VIT_16s0098g01630, Importin N-terminal domain-containing protein in Vitis vinifera

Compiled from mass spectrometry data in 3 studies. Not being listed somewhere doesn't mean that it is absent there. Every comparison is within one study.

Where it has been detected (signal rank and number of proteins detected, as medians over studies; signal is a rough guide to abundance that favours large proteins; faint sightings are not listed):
young leaf (Vitis vinifera with Grapevine red blotch virus); rank 440 of 2400 (1 study)
berry skin (Vitis vinifera with Vitis berlandieri with Vitis riparia); rank 330 of 1000 (1 study)
young leaf; rank 520 of 2400 (1 study)
berry skin; rank 370 of 1000 (1 study)
berry mesocarp; rank 470 of 1400 (1 study)
leaf (Vitis vinifera with Grapevine red blotch virus); rank 790 of 3000 (1 study)
leaf; rank 910 of 2900 (1 study)
leaf petiole (Vitis vinifera with Grapevine red blotch virus); rank 1900 of 4000 (1 study)
leaf petiole; rank 2700 of 3900 (1 study)

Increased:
berry mesocarp of Niagara Rosada grapevine; veraison vs pre-veraison: 1.6x (n=3)
berry mesocarp of Niagara Rosada grapevine; post-veraison vs pre-veraison: 2.5x (n=3)